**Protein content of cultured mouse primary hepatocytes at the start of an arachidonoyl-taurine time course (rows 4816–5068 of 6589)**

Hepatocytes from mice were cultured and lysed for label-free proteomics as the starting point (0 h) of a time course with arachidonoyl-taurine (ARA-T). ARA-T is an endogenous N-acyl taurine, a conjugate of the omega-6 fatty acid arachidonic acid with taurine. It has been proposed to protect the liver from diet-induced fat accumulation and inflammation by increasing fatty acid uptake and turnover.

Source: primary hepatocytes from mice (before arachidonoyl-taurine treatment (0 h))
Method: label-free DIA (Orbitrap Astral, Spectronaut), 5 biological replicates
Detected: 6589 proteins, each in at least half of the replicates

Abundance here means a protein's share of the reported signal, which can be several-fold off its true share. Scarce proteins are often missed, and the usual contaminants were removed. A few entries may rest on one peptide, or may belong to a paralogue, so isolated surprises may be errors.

{"Gene": "Hmgb3", "Name": "High mobility group protein B3", "Amount (ppm)": 4.7}
{"Gene": "Adarb1", "Name": "Double-stranded RNA-specific editase 1", "Amount (ppm)": 4.7}
{"Gene": "Atf7ip", "Name": "Activating transcription factor 7-interacting protein 1", "Amount (ppm)": 4.7}
{"Gene": "Spty2d1", "Name": "Protein SPT2 homolog", "Amount (ppm)": 4.7}
{"Gene": "Spag9", "Name": "C-Jun-amino-terminal kinase-interacting protein 4", "Amount (ppm)": 4.7}
{"Gene": "Lrp10", "Name": "Low-density lipoprotein receptor-related protein 10", "Amount (ppm)": 4.7}
{"Gene": "Mpp7", "Name": "MAGUK p55 subfamily member 7", "Amount (ppm)": 4.7}
{"Gene": "Pecam1", "Name": "Platelet endothelial cell adhesion molecule", "Amount (ppm)": 4.7}
{"Gene": "Acot1", "Name": "Acyl-coenzyme A thioesterase 1", "Amount (ppm)": 4.7}
{"Gene": "Serpinb1a", "Name": "Leukocyte elastase inhibitor A", "Amount (ppm)": 4.7}
{"Gene": "Thumpd1", "Name": "THUMP domain-containing protein 1", "Amount (ppm)": 4.7}
{"Gene": "Cmtr1", "Name": "Cap-specific mRNA (nucleoside-2'-O-)-methyltransferase 1", "Amount (ppm)": 4.7}
{"Gene": "Acmsd", "Name": "2-amino-3-carboxymuconate-6-semialdehyde decarboxylase", "Amount (ppm)": 4.7}
{"Gene": "Bloc1s4", "Name": "Biogenesis of lysosome-related organelles complex 1 subunit 4", "Amount (ppm)": 4.7}
{"Gene": "Tom1l2", "Name": "TOM1-like protein 2", "Amount (ppm)": 4.7}
{"Gene": "Zmynd8", "Name": "Zinc finger, MYND-type containing 8", "Amount (ppm)": 4.7}
{"Gene": "Noc4l", "Name": "Nucleolar complex protein 4 homolog", "Amount (ppm)": 4.7}
{"Gene": "Arhgap12", "Name": "Rho GTPase-activating protein 12", "Amount (ppm)": 4.7}
{"Gene": "Mafk", "Name": "Transcription factor MafK", "Amount (ppm)": 4.7}
{"Gene": "Tpst1", "Name": "Protein-tyrosine sulfotransferase 1", "Amount (ppm)": 4.7}
{"Gene": "Sh3bgrl3", "Name": "SH3 domain-binding glutamic acid-rich-like protein 3", "Amount (ppm)": 4.7}
{"Gene": "Rad54b", "Name": "DNA repair and recombination protein RAD54B", "Amount (ppm)": 4.7}
{"Gene": "Ubqln4", "Name": "Ubiquilin-4", "Amount (ppm)": 4.7}
{"Gene": "Dnajc7", "Name": "DnaJ homolog subfamily C member 7", "Amount (ppm)": 4.7}
{"Gene": "Gtf2h5", "Name": "General transcription factor IIH subunit 5", "Amount (ppm)": 4.7}
{"Gene": "Dda1", "Name": "DET1- and DDB1-associated protein 1", "Amount (ppm)": 4.7}
{"Gene": "Med9", "Name": "Mediator of RNA polymerase II transcription subunit 9", "Amount (ppm)": 4.7}
{"Gene": "Efna1", "Name": "Ephrin-A1", "Amount (ppm)": 4.7}
{"Gene": "Mbtps2", "Name": "Membrane-bound transcription factor site-2 protease", "Amount (ppm)": 4.7}
{"Gene": "Wasl", "Name": "Actin nucleation-promoting factor WASL", "Amount (ppm)": 4.7}
{"Gene": "Stk4", "Name": "Serine/threonine-protein kinase 4", "Amount (ppm)": 4.6}
{"Gene": "Sike1", "Name": "Suppressor of IKBKE 1", "Amount (ppm)": 4.6}
{"Gene": "Prkag1", "Name": "5'-AMP-activated protein kinase subunit gamma-1", "Amount (ppm)": 4.6}
{"Gene": "Snap29", "Name": "Synaptosomal-associated protein 29", "Amount (ppm)": 4.6}
{"Gene": "Ubp1", "Name": "Upstream-binding protein 1", "Amount (ppm)": 4.6}
{"Gene": "Arpp19", "Name": "cAMP-regulated phosphoprotein 19", "Amount (ppm)": 4.6}
{"Gene": "Mrm2", "Name": "rRNA methyltransferase 2, mitochondrial", "Amount (ppm)": 4.6}
{"Gene": "Akr1b10", "Name": "aldose reductase", "Amount (ppm)": 4.6}
{"Gene": "Sae1", "Name": "SUMO-activating enzyme subunit 1", "Amount (ppm)": 4.6}
{"Gene": "Pum2", "Name": "Pumilio homolog 2", "Amount (ppm)": 4.6}
{"Gene": "Ptprd", "Name": "Receptor-type tyrosine-protein phosphatase delta", "Amount (ppm)": 4.6}
{"Gene": "Inpp5a", "Name": "Inositol polyphosphate-5-phosphatase A", "Amount (ppm)": 4.6}
{"Gene": "Cln8", "Name": "Protein CLN8", "Amount (ppm)": 4.6}
{"Gene": "Psen2", "Name": "Presenilin-2", "Amount (ppm)": 4.6}
{"Gene": "Slc30a6", "Name": "Zinc transporter 6", "Amount (ppm)": 4.6}
{"Gene": "Glipr2", "Name": "Golgi-associated plant pathogenesis-related protein 1", "Amount (ppm)": 4.6}
{"Gene": "Pde2a", "Name": "cGMP-dependent 3',5'-cyclic phosphodiesterase", "Amount (ppm)": 4.6}
{"Gene": "Nae1", "Name": "NEDD8-activating enzyme E1 regulatory subunit", "Amount (ppm)": 4.6}
{"Gene": "Mospd1", "Name": "Motile sperm domain-containing protein 1", "Amount (ppm)": 4.6}
{"Gene": "Ezr", "Name": "Ezrin", "Amount (ppm)": 4.6}
{"Gene": "Slc30a10", "Name": "Calcium/manganese antiporter SLC30A10", "Amount (ppm)": 4.6}
{"Gene": "Cdc27", "Name": "Cell division cycle protein 27 homolog", "Amount (ppm)": 4.6}
{"Gene": "Xrcc6", "Name": "X-ray repair cross-complementing protein 6", "Amount (ppm)": 4.6}
{"Gene": "Rnf170", "Name": "E3 ubiquitin-protein ligase RNF170", "Amount (ppm)": 4.6}
{"Gene": "Mndal", "Name": "Myeloid cell nuclear differentiation antigen-like protein", "Amount (ppm)": 4.6}
{"Gene": "Capn1", "Name": "Calpain-1 catalytic subunit", "Amount (ppm)": 4.6}
{"Gene": "Clec4f", "Name": "C-type lectin domain family 4 member F", "Amount (ppm)": 4.6}
{"Gene": "Tbc1d9b", "Name": "TBC1 domain family member 9B", "Amount (ppm)": 4.6}
{"Gene": "Sun1", "Name": "SUN domain-containing protein 1", "Amount (ppm)": 4.6}
{"Gene": "Ptpa", "Name": "Serine/threonine-protein phosphatase 2A activator", "Amount (ppm)": 4.6}
{"Gene": "Meak7", "Name": "MTOR-associated protein MEAK7", "Amount (ppm)": 4.6}
{"Gene": "Elmo3", "Name": "Engulfment and cell motility protein 3", "Amount (ppm)": 4.6}
{"Gene": "Alpk3", "Name": "Alpha-protein kinase 3", "Amount (ppm)": 4.6}
{"Gene": "Calcrl", "Name": "Calcitonin gene-related peptide type 1 receptor", "Amount (ppm)": 4.6}
{"Gene": "Ehmt1", "Name": "Histone-lysine N-methyltransferase EHMT1", "Amount (ppm)": 4.6}
{"Gene": "Arb2a", "Name": "Cotranscriptional regulator ARB2A", "Amount (ppm)": 4.6}
{"Gene": "Med1", "Name": "Mediator of RNA polymerase II transcription subunit 1", "Amount (ppm)": 4.6}
{"Gene": "Cyb561d2", "Name": "Transmembrane reductase CYB561D2", "Amount (ppm)": 4.5}
{"Gene": "Ppp3r1", "Name": "Calcineurin subunit B type 1", "Amount (ppm)": 4.5}
{"Gene": "Ppp2r2a", "Name": "Serine/threonine-protein phosphatase 2A 55 kDa regulatory subunit B alpha isoform", "Amount (ppm)": 4.5}
{"Gene": "Med17", "Name": "Mediator of RNA polymerase II transcription subunit 17", "Amount (ppm)": 4.5}
{"Gene": "Shfl", "Name": "Shiftless antiviral inhibitor of ribosomal frameshifting protein homolog", "Amount (ppm)": 4.5}
{"Gene": "Znf598", "Name": "E3 ubiquitin-protein ligase ZNF598", "Amount (ppm)": 4.5}
{"Gene": "Cox18", "Name": "Cytochrome c oxidase assembly protein COX18, mitochondrial", "Amount (ppm)": 4.5}
{"Gene": "Dcaf13", "Name": "DDB1- and CUL4-associated factor 13", "Amount (ppm)": 4.5}
{"Gene": "Pfdn1", "Name": "Prefoldin subunit 1", "Amount (ppm)": 4.5}
{"Gene": "Gramd2b", "Name": "GRAM domain-containing protein 2B", "Amount (ppm)": 4.5}
{"Gene": "Cyrib", "Name": "CYFIP-related Rac1 interactor B", "Amount (ppm)": 4.5}
{"Gene": "Iap", "Name": "IgE-binding protein", "Amount (ppm)": 4.5}
{"Gene": "Mgam", "Name": "Sucrase-isomaltase, intestinal", "Amount (ppm)": 4.5}
{"Gene": "Sccpdh", "Name": "Saccharopine dehydrogenase-like oxidoreductase", "Amount (ppm)": 4.5}
{"Gene": "Akt1s1", "Name": "Proline-rich AKT1 substrate 1", "Amount (ppm)": 4.5}
{"Gene": "Smim26", "Name": "Gene model 561, (NCBI)", "Amount (ppm)": 4.5}
{"Gene": "Hspa12a", "Name": "Heat shock 70 kDa protein 12A", "Amount (ppm)": 4.5}
{"Gene": "Mettl16", "Name": "RNA N(6)-adenosine-methyltransferase METTL16", "Amount (ppm)": 4.5}
{"Gene": "Ccdc9", "Name": "Coiled-coil domain-containing protein 9", "Amount (ppm)": 4.5}
{"Gene": "Trafd1", "Name": "TRAF-type zinc finger domain-containing protein 1", "Amount (ppm)": 4.5}
{"Gene": "Fbxl4", "Name": "F-box/LRR-repeat protein 4", "Amount (ppm)": 4.5}
{"Gene": "Brd3", "Name": "Bromodomain-containing protein 3", "Amount (ppm)": 4.5}
{"Gene": "Cnst", "Name": "Consortin", "Amount (ppm)": 4.5}
{"Gene": "Nosip", "Name": "Nitric oxide synthase-interacting protein", "Amount (ppm)": 4.5}
{"Gene": "Ptpn2", "Name": "Tyrosine-protein phosphatase non-receptor type 2", "Amount (ppm)": 4.5}
{"Gene": "Adtrp", "Name": "Androgen-dependent TFPI-regulating protein", "Amount (ppm)": 4.5}
{"Gene": "Magix", "Name": "PDZ domain-containing protein MAGIX", "Amount (ppm)": 4.5}
{"Gene": "Pilra", "Name": "Paired immunoglobulin-like type 2 receptor alpha", "Amount (ppm)": 4.5}
{"Gene": "Eed", "Name": "Polycomb protein EED", "Amount (ppm)": 4.5}
{"Gene": "Mcur1", "Name": "Mitochondrial calcium uniporter regulator 1", "Amount (ppm)": 4.5}
{"Gene": "Casp7", "Name": "Caspase-7", "Amount (ppm)": 4.4}
{"Gene": "Fgfr1op2", "Name": "FGFR1 oncogene partner 2 homolog", "Amount (ppm)": 4.4}
{"Gene": "Anp32e", "Name": "Acidic leucine-rich nuclear phosphoprotein 32 family member E", "Amount (ppm)": 4.4}
{"Gene": "F7", "Name": "Coagulation factor VII", "Amount (ppm)": 4.4}
{"Gene": "Tmem260", "Name": "Protein O-mannosyl-transferase TMEM260", "Amount (ppm)": 4.4}
{"Gene": "Nkrf", "Name": "NF-kappa-B-repressing factor", "Amount (ppm)": 4.4}
{"Gene": "Eif4ebp1", "Name": "Eukaryotic translation initiation factor 4E-binding protein 1", "Amount (ppm)": 4.4}
{"Gene": "Dnttip1", "Name": "Deoxynucleotidyltransferase terminal-interacting protein 1", "Amount (ppm)": 4.4}
{"Gene": "Amdhd2", "Name": "N-acetylglucosamine-6-phosphate deacetylase", "Amount (ppm)": 4.4}
{"Gene": "Rprd2", "Name": "Regulation of nuclear pre-mRNA domain-containing protein 2", "Amount (ppm)": 4.4}
{"Gene": "Bbs2", "Name": "BBSome complex member BBS2", "Amount (ppm)": 4.4}
{"Gene": "Papola", "Name": "Poly(A) polymerase alpha", "Amount (ppm)": 4.4}
{"Gene": "Afm", "Name": "Afamin", "Amount (ppm)": 4.4}
{"Gene": "Dolpp1", "Name": "Dolichyldiphosphatase 1", "Amount (ppm)": 4.4}
{"Gene": "Wac", "Name": "WW domain-containing adapter protein with coiled-coil", "Amount (ppm)": 4.4}
{"Gene": "Immp2l", "Name": "Mitochondrial inner membrane protease subunit 2", "Amount (ppm)": 4.4}
{"Gene": "Pgs1", "Name": "CDP-diacylglycerol--glycerol-3-phosphate 3-phosphatidyltransferase, mitochondrial", "Amount (ppm)": 4.4}
{"Gene": "Cdk12", "Name": "Cyclin-dependent kinase 12", "Amount (ppm)": 4.4}
{"Gene": "Ccdc50", "Name": "Coiled-coil domain-containing protein 50", "Amount (ppm)": 4.4}
{"Gene": "Ppm1a", "Name": "Protein phosphatase 1A", "Amount (ppm)": 4.4}
{"Gene": "Marchf6", "Name": "E3 ubiquitin-protein ligase MARCHF6", "Amount (ppm)": 4.4}
{"Gene": "Idnk", "Name": "Probable gluconokinase", "Amount (ppm)": 4.4}
{"Gene": "Zfyve26", "Name": "Zinc finger FYVE domain-containing protein 26", "Amount (ppm)": 4.4}
{"Gene": "S100a9", "Name": "Protein S100-A9", "Amount (ppm)": 4.4}
{"Gene": "Hs2st1", "Name": "Heparan sulfate 2-O-sulfotransferase 1", "Amount (ppm)": 4.4}
{"Gene": "Tmem65", "Name": "Transmembrane protein 65", "Amount (ppm)": 4.4}
{"Gene": "Slc36a1", "Name": "Proton-coupled amino acid transporter 1", "Amount (ppm)": 4.4}
{"Gene": "Icam2", "Name": "Intercellular adhesion molecule 2", "Amount (ppm)": 4.4}
{"Gene": "Osbpl9", "Name": "Oxysterol-binding protein-related protein 9", "Amount (ppm)": 4.4}
{"Gene": "Med27", "Name": "Mediator of RNA polymerase II transcription subunit 27", "Amount (ppm)": 4.4}
{"Gene": "Aasdhppt", "Name": "L-aminoadipate-semialdehyde dehydrogenase-phosphopantetheinyl transferase", "Amount (ppm)": 4.4}
{"Gene": "Gemin4", "Name": "Gem (Nuclear organelle) associated protein 4", "Amount (ppm)": 4.4}
{"Gene": "Vps25", "Name": "Vacuolar protein-sorting-associated protein 25", "Amount (ppm)": 4.4}
{"Gene": "Slc4a2", "Name": "Anion exchange protein 2", "Amount (ppm)": 4.4}
{"Gene": "Rnf121", "Name": "E3 ubiquitin ligase Rnf121", "Amount (ppm)": 4.4}
{"Gene": "QNG1", "Name": "Queuosine 5'-phosphate N-glycosylase/hydrolase", "Amount (ppm)": 4.4}
{"Gene": "Cnep1r1", "Name": "Nuclear envelope phosphatase-regulatory subunit 1", "Amount (ppm)": 4.4}
{"Gene": "F8a1", "Name": "40-kDa huntingtin-associated protein", "Amount (ppm)": 4.4}
{"Gene": "Commd5", "Name": "COMM domain-containing protein 5", "Amount (ppm)": 4.3}
{"Gene": "Srfbp1", "Name": "Serum response factor-binding protein 1", "Amount (ppm)": 4.3}
{"Gene": "Hamp2", "Name": "Hepcidin-2", "Amount (ppm)": 4.3}
{"Gene": "Rfc4", "Name": "Replication factor C subunit 4", "Amount (ppm)": 4.3}
{"Gene": "Aen", "Name": "Apoptosis-enhancing nuclease", "Amount (ppm)": 4.3}
{"Gene": "Ankrd40", "Name": "Ankyrin repeat domain-containing protein 40", "Amount (ppm)": 4.3}
{"Gene": "Adgrg2", "Name": "Adhesion G-protein coupled receptor G2", "Amount (ppm)": 4.3}
{"Gene": "Rbm19", "Name": "Probable RNA-binding protein 19", "Amount (ppm)": 4.3}
{"Gene": "Neo1", "Name": "Neogenin", "Amount (ppm)": 4.3}
{"Gene": "Mlxipl", "Name": "Carbohydrate-responsive element-binding protein", "Amount (ppm)": 4.3}
{"Gene": "Ahcyl1", "Name": "S-adenosylhomocysteine hydrolase-like protein 1", "Amount (ppm)": 4.3}
{"Gene": "Ss18", "Name": "Protein SSXT", "Amount (ppm)": 4.3}
{"Gene": "Mettl15", "Name": "12S rRNA N(4)-cytidine methyltransferase METTL15", "Amount (ppm)": 4.3}
{"Gene": "Ppp2r5c", "Name": "Serine/threonine-protein phosphatase 2A 56 kDa regulatory subunit gamma isoform", "Amount (ppm)": 4.3}
{"Gene": "Hdac3", "Name": "Histone deacetylase 3", "Amount (ppm)": 4.3}
{"Gene": "Sp140", "Name": "Sp140 nuclear body protein", "Amount (ppm)": 4.3}
{"Gene": "Me2", "Name": "NAD-dependent malic enzyme, mitochondrial", "Amount (ppm)": 4.3}
{"Gene": "Txlng", "Name": "Gamma-taxilin", "Amount (ppm)": 4.3}
{"Gene": "Vamp3", "Name": "Vesicle-associated membrane protein 3", "Amount (ppm)": 4.3}
{"Gene": "Csrp1", "Name": "Cysteine and glycine-rich protein 1", "Amount (ppm)": 4.3}
{"Gene": "Tnfrsf12a", "Name": "Tumor necrosis factor receptor superfamily member 12A", "Amount (ppm)": 4.3}
{"Gene": "Stk25", "Name": "Serine/threonine-protein kinase 25", "Amount (ppm)": 4.3}
{"Gene": "Syne2", "Name": "Nesprin-2", "Amount (ppm)": 4.3}
{"Gene": "Tff3", "Name": "Trefoil factor 3", "Amount (ppm)": 4.3}
{"Gene": "Clk4", "Name": "Dual specificity protein kinase CLK4", "Amount (ppm)": 4.3}
{"Gene": "Lpin2", "Name": "Phosphatidate phosphatase LPIN2", "Amount (ppm)": 4.3}
{"Gene": "Spen", "Name": "Msx2-interacting protein", "Amount (ppm)": 4.3}
{"Gene": "Extl2", "Name": "Exostosin-like 2", "Amount (ppm)": 4.3}
{"Gene": "Itgal", "Name": "Integrin alpha-L", "Amount (ppm)": 4.3}
{"Gene": "Zfx", "Name": "Zinc finger X-chromosomal protein", "Amount (ppm)": 4.3}
{"Gene": "Memo1", "Name": "Protein MEMO1", "Amount (ppm)": 4.3}
{"Gene": "Rapgef4", "Name": "Rap guanine nucleotide exchange factor 4", "Amount (ppm)": 4.3}
{"Gene": "Pomt1", "Name": "Protein O-mannosyl-transferase 1", "Amount (ppm)": 4.3}
{"Gene": "Creb1", "Name": "Cyclic AMP-responsive element-binding protein 1", "Amount (ppm)": 4.3}
{"Gene": "Slc49a4", "Name": "Solute carrier family 49 member 4", "Amount (ppm)": 4.3}
{"Gene": "Vcf1", "Name": "VCP nuclear cofactor family member 1", "Amount (ppm)": 4.3}
{"Gene": "Errfi1", "Name": "ERBB receptor feedback inhibitor 1", "Amount (ppm)": 4.3}
{"Gene": "Timd4", "Name": "T-cell immunoglobulin and mucin domain-containing protein 4", "Amount (ppm)": 4.3}
{"Gene": "Trim30a", "Name": "Tripartite motif-containing protein 30A", "Amount (ppm)": 4.3}
{"Gene": "Rptor", "Name": "Regulatory-associated protein of mTOR", "Amount (ppm)": 4.3}
{"Gene": "Dennd6a", "Name": "Protein DENND6A", "Amount (ppm)": 4.3}
{"Gene": "Ccnh", "Name": "Cyclin-H", "Amount (ppm)": 4.3}
{"Gene": "Pigo", "Name": "GPI ethanolamine phosphate transferase 3, catalytic subunit", "Amount (ppm)": 4.2}
{"Gene": "Habp4", "Name": "Intracellular hyaluronan-binding protein 4", "Amount (ppm)": 4.2}
{"Gene": "Mcrip2", "Name": "MAPK regulated corepressor interacting protein 2", "Amount (ppm)": 4.2}
{"Gene": "Fam107b", "Name": "Protein FAM107B", "Amount (ppm)": 4.2}
{"Gene": "Chd7", "Name": "Chromodomain-helicase-DNA-binding protein 7", "Amount (ppm)": 4.2}
{"Gene": "Ceacam2", "Name": "Cell adhesion molecule CEACAM2", "Amount (ppm)": 4.2}
{"Gene": "Rspry1", "Name": "RING finger and SPRY domain-containing protein 1", "Amount (ppm)": 4.2}
{"Gene": "Acod1", "Name": "Cis-aconitate decarboxylase", "Amount (ppm)": 4.2}
{"Gene": "Pip5k1c", "Name": "Phosphatidylinositol 4-phosphate 5-kinase type-1 gamma", "Amount (ppm)": 4.2}
{"Gene": "Exog", "Name": "Nuclease EXOG, mitochondrial", "Amount (ppm)": 4.2}
{"Gene": "Lancl1", "Name": "Glutathione S-transferase LANCL1", "Amount (ppm)": 4.2}
{"Gene": "Dhrs11", "Name": "Dehydrogenase/reductase SDR family member 11", "Amount (ppm)": 4.2}
{"Gene": "Nadk", "Name": "NAD kinase", "Amount (ppm)": 4.2}
{"Gene": "Nisch", "Name": "Nischarin", "Amount (ppm)": 4.2}
{"Gene": "Mrgbp", "Name": "MRG/MORF4L-binding protein", "Amount (ppm)": 4.2}
{"Gene": "Hnmt", "Name": "Histamine N-methyltransferase", "Amount (ppm)": 4.2}
{"Gene": "Lad1", "Name": "Ladinin-1", "Amount (ppm)": 4.2}
{"Gene": "Znf22", "Name": "Zinc finger protein 22", "Amount (ppm)": 4.2}
{"Gene": "Cd99l2", "Name": "CD99 antigen-like protein 2", "Amount (ppm)": 4.2}
{"Gene": "Keap1", "Name": "Kelch-like ECH-associated protein 1", "Amount (ppm)": 4.2}
{"Gene": "Tmem35b", "Name": "Transmembrane protein 35B", "Amount (ppm)": 4.2}
{"Gene": "Cox11", "Name": "Cytochrome c oxidase assembly protein COX11, mitochondrial", "Amount (ppm)": 4.2}
{"Gene": "Snx14", "Name": "Sorting nexin-14", "Amount (ppm)": 4.2}
{"Gene": "Rheb", "Name": "GTP-binding protein Rheb", "Amount (ppm)": 4.2}
{"Gene": "Proz", "Name": "Vitamin K-dependent protein Z", "Amount (ppm)": 4.2}
{"Gene": "Noa1", "Name": "Nitric oxide-associated protein 1", "Amount (ppm)": 4.2}
{"Gene": "Slain2", "Name": "SLAIN motif-containing protein 2", "Amount (ppm)": 4.2}
{"Gene": "Pxdc1", "Name": "PX domain-containing protein 1", "Amount (ppm)": 4.2}
{"Gene": "Procr", "Name": "Endothelial protein C receptor", "Amount (ppm)": 4.2}
{"Gene": "Ifrd2", "Name": "Interferon-related developmental regulator 2", "Amount (ppm)": 4.2}
{"Gene": "Alg1", "Name": "Chitobiosyldiphosphodolichol beta-mannosyltransferase", "Amount (ppm)": 4.2}
{"Gene": "Chic2", "Name": "Cysteine-rich hydrophobic domain-containing protein 2", "Amount (ppm)": 4.2}
{"Gene": "B3galnt2", "Name": "UDP-GalNAc:beta-1,3-N-acetylgalactosaminyltransferase 2", "Amount (ppm)": 4.2}
{"Gene": "Col4a2", "Name": "Collagen alpha-2(IV) chain", "Amount (ppm)": 4.2}
{"Gene": "Commd7", "Name": "COMM domain-containing protein 7", "Amount (ppm)": 4.1}
{"Gene": "Acot6", "Name": "Acyl-coenzyme A thioesterase 6", "Amount (ppm)": 4.1}
{"Gene": "Borcs6", "Name": "BLOC-1-related complex subunit 6", "Amount (ppm)": 4.1}
{"Gene": "Ang", "Name": "Angiogenin", "Amount (ppm)": 4.1}
{"Gene": "Ckb", "Name": "Creatine kinase B-type", "Amount (ppm)": 4.1}
{"Gene": "Igfbp7", "Name": "Insulin-like growth factor-binding protein 7", "Amount (ppm)": 4.1}
{"Gene": "Pip4k2b", "Name": "Phosphatidylinositol 5-phosphate 4-kinase type-2 beta", "Amount (ppm)": 4.1}
{"Gene": "Slc22a4", "Name": "Solute carrier family 22 member 4", "Amount (ppm)": 4.1}
{"Gene": "Trappc6b", "Name": "Trafficking protein particle complex subunit 6B", "Amount (ppm)": 4.1}
{"Gene": "Vbp1", "Name": "Prefoldin subunit 3", "Amount (ppm)": 4.1}
{"Gene": "Hectd1", "Name": "E3 ubiquitin-protein ligase HECTD1", "Amount (ppm)": 4.1}
{"Gene": "Bid", "Name": "BH3-interacting domain death agonist", "Amount (ppm)": 4.1}
{"Gene": "Cdc16", "Name": "Cell division cycle protein 16 homolog", "Amount (ppm)": 4.1}
{"Gene": "Igbp1", "Name": "Immunoglobulin-binding protein 1", "Amount (ppm)": 4.1}
{"Gene": "Itga2", "Name": "Integrin alpha-2", "Amount (ppm)": 4.1}
{"Gene": "Usp3", "Name": "Ubiquitin carboxyl-terminal hydrolase 3", "Amount (ppm)": 4.1}
{"Gene": "Suco", "Name": "SUN domain-containing ossification factor", "Amount (ppm)": 4.1}
{"Gene": "Fam241b", "Name": "Protein FAM241B", "Amount (ppm)": 4.1}
{"Gene": "Nfil3", "Name": "Nuclear factor interleukin-3-regulated protein", "Amount (ppm)": 4.1}
{"Gene": "Slc46a1", "Name": "Proton-coupled folate transporter", "Amount (ppm)": 4.1}
{"Gene": "Zfp384", "Name": "Zinc finger protein 384", "Amount (ppm)": 4.1}
{"Gene": "Pfdn5", "Name": "Prefoldin subunit 5", "Amount (ppm)": 4.1}
{"Gene": "Tax1bp1", "Name": "Tax1-binding protein 1 homolog", "Amount (ppm)": 4.1}
{"Gene": "Nudcd1", "Name": "NudC domain-containing protein 1", "Amount (ppm)": 4.1}
{"Gene": "Abcd4", "Name": "Lysosomal cobalamin transporter ABCD4", "Amount (ppm)": 4}
{"Gene": "Frmd8", "Name": "FERM domain-containing protein 8", "Amount (ppm)": 4}
{"Gene": "Exoc6", "Name": "Exocyst complex component 6", "Amount (ppm)": 4}
{"Gene": "Stap2", "Name": "Signal-transducing adaptor protein 2", "Amount (ppm)": 4}
{"Gene": "Atp13a3", "Name": "Polyamine-transporting ATPase 13A3", "Amount (ppm)": 4}
{"Gene": "Nsrp1", "Name": "Nuclear speckle splicing regulatory protein 1", "Amount (ppm)": 4}
{"Gene": "Pias1", "Name": "E3 SUMO-protein ligase PIAS1", "Amount (ppm)": 4}
{"Gene": "Pafah1b3", "Name": "Platelet-activating factor acetylhydrolase IB subunit alpha1", "Amount (ppm)": 4}
{"Gene": "Nemf", "Name": "Ribosome quality control complex subunit NEMF", "Amount (ppm)": 4}
{"Gene": "Fcn1", "Name": "Ficolin-1", "Amount (ppm)": 4}
{"Gene": "Tiprl", "Name": "TIP41-like protein", "Amount (ppm)": 4}
{"Gene": "Scyl1", "Name": "N-terminal kinase-like protein", "Amount (ppm)": 4}
{"Gene": "Kctd10", "Name": "BTB/POZ domain-containing adapter for CUL3-mediated RhoA degradation protein 3", "Amount (ppm)": 4}
{"Gene": "Get4", "Name": "Golgi to ER traffic protein 4 homolog", "Amount (ppm)": 4}
{"Gene": "Pcm1", "Name": "Pericentriolar material 1 protein", "Amount (ppm)": 4}
{"Gene": "Cfhr4", "Name": "Complement factor H-related 4", "Amount (ppm)": 4}
{"Gene": "Cactin", "Name": "Splicing factor Cactin", "Amount (ppm)": 4}
{"Gene": "Il17ra", "Name": "Interleukin-17 receptor A", "Amount (ppm)": 4}